Escherichia coli fecR Ferric citrate uptake sigma factor regulator FecR

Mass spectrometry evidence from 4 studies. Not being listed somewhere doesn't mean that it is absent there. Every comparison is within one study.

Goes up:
  fur deletion vs wild type, aerobic growth [Escherichia coli K-12 MG1655 cells grown in MOPS glucose minimal medium]: 220x (n=3)
  fur ryhB double deletion vs wild type, aerobic growth [Escherichia coli K-12 MG1655 cells grown in MOPS glucose minimal medium]: 120x (n=3)
  lon E240K suppressor vs rnpA49 parent, both at 40 C [Escherichia coli K-12 MG1655 cultures]: 1.7x (n=2)
  2,2'-dipyridyl (iron chelation) vs no chelator, in tusA deletion [Escherichia coli BW25113 cells grown anaerobically in LB with nitrate]: quantified only in ΔtusA + dipyridyl (n=3)

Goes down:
  editing-deficient IleRS vs wild-type IleRS, both with clpB deletion and valine added [Escherichia coli K-12 cells]: quantified only in wt Val (n=4)
  valine added vs no addition, editing-deficient IleRS with clpB deletion [Escherichia coli K-12 cells]: quantified only in ed dclpB blank (n=4)
  valine added vs no addition, editing-deficient IleRS [Escherichia coli K-12 cells]: quantified only in ed blank (n=4)
  norvaline added vs no addition, editing-deficient IleRS [Escherichia coli K-12 cells]: quantified only in ed blank (n=4)